**Bacteroides thetaiotaomicron BT_3146 – TenA family transcriptional activator-like protein**

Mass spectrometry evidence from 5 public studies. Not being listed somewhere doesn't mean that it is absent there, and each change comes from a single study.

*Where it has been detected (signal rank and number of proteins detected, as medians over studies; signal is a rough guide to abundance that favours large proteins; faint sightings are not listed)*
- cultured cells (Bacteroides thetaiotaomicron with Agathobacter rectalis); rank 220 of 2000 (1 study)
- cultured cells; rank 310 of 1900 (4 studies, 190 to 350)

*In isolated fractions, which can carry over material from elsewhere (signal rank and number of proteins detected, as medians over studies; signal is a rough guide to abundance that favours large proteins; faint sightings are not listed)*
- cultured cells, membranes; rank 890 of 3200 (1 study)

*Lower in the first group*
- rokA (glucokinase) deletion vs wild type — whole cells of Bacteroides thetaiotaomicron VPI-5482 — 1.5× (n=5)